# SNX17 (Sorting nexin 17) in Chlorocebus sabaeus

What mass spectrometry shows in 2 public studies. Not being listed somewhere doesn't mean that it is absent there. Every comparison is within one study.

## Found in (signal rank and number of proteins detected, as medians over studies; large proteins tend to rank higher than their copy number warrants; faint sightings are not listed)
  COS-7 cells [no. 3000 of 7900 (1 study)]
  Vero E6 cells [no. 3500 of 6100 (1 study)]
  Vero E6 cells (Chlorocebus sabaeus with Severe acute respiratory syndrome coronavirus 2) [no. 3700 of 6100 (1 study)]